## CPK13 – Calcium-dependent protein kinase 13 in Oryza sativa [Q9FXQ3]

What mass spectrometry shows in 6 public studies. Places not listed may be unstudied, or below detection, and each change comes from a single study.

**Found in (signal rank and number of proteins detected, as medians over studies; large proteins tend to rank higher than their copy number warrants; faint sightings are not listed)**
shoot (Oryza sativa with Rhizoctonia solani) — #1300 of 4300 (1 study)
shoot — #1300 of 4300 (1 study)
leaf — #1900 of 6800 (4 studies, 1600 to 3100)
seedling — #2000 of 4200 (1 study)
seed — #3500 of 6000 (1 study)

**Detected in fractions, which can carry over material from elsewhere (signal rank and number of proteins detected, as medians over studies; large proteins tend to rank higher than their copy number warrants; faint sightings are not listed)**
shoot, extracellular vesicles — #700 of 3900 (1 study)
shoot, extracellular vesicles (Oryza sativa with Rhizoctonia solani) — #670 of 3300 (1 study)

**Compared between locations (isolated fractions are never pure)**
seed vs leaf, in Oryza sativa: 2.7× lower (n=3)